# Core metabolic enzymes in c-Myc-transformed versus hTERT/SV40 immortalized human TIG-3 fibroblasts

Human TIG-3 fibroblasts already immortalized with hTERT and SV40 large and small T antigens were transformed by overexpressing c-Myc. c-Myc is a transcription factor that drives cell growth and broadly reprograms glycolysis and mitochondrial metabolism. Central metabolic enzymes were quantified by targeted MRM against heavy-labelled recombinant protein standards and compared with the immortalized parent line.

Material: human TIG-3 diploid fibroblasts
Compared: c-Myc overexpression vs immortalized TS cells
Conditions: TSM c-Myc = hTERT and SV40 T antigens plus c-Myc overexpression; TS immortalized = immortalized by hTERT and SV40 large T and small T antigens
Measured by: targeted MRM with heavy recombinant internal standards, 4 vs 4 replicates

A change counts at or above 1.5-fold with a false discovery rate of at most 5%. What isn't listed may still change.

Of 69 proteins compared, 12 were higher and 11 lower in “TSM c-Myc” than in “TS immortalized”.

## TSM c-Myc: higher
ALDH1A3 Retinaldehyde dehydrogenase 3: 12x, q=9e-05
MCAT Malonyl-CoA-acyl carrier protein transacylase, mitochondrial: 6.7x, q=0.0004
ALDH1B1 Aldehyde dehydrogenase X, mitochondrial: 2.8x, q=0.002
ECHS1 Enoyl-CoA hydratase, mitochondrial: 2.3x, q=9e-05
ALDH3A2 Aldehyde dehydrogenase family 3 member A2: 2.1x, q=0.02
IDH3B Isocitrate dehydrogenase [NAD] subunit beta, mitochondrial: 2x, q=0.0002
MDH2 Malate dehydrogenase, mitochondrial: 1.8x, q=0.002
LDHB L-lactate dehydrogenase B chain: 1.8x, q=0.0001
PFKM ATP-dependent 6-phosphofructokinase, muscle type: 1.7x, q=0.001
PDHA1 Pyruvate dehydrogenase E1 component subunit alpha, somatic form, mitochondrial: 1.5x, q=0.04
PDHB Pyruvate dehydrogenase E1 component subunit beta, mitochondrial: 1.5x, q=0.001
DLAT Dihydrolipoyllysine-residue acetyltransferase component of pyruvate dehydrogenase complex, mitochondrial: 1.5x, q=0.001

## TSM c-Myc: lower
ALDOC Fructose-bisphosphate aldolase C: 9.1x, q=0.001
PC Pyruvate carboxylase, mitochondrial: 6x, q=0.02
ENO2 Gamma-enolase: 4.5x, q=0.0003
ALDH2 Aldehyde dehydrogenase, mitochondrial: 3.9x, q=0.0004
IDH2 Isocitrate dehydrogenase [NADP], mitochondrial: 3.4x, q=9e-05
PGM1 Phosphoglucomutase-1: 2.9x, q=9e-05
PFKL ATP-dependent 6-phosphofructokinase, liver type: 1.9x, q=0.0002
PECI peroxisomal D3,D2-enoyl-CoA isomerase: 1.7x, q=0.02
HK1 Hexokinase-1: 1.6x, q=0.0008
IDH1 Isocitrate dehydrogenase [NADP] cytoplasmic: 1.6x, q=0.0008
ACO1 Cytoplasmic aconitate hydratase: 1.5x, q=0.001

The largest shifts are rises in retinaldehyde dehydrogenase ALDH1A3 and MCAT and falls in aldolase C, pyruvate carboxylase and gamma-enolase. Pyruvate dehydrogenase complex components PDHA1, PDHB and DLAT are modestly higher. Because a single engineered line is compared with its parent, some differences may reflect line-specific drift rather than c-Myc itself.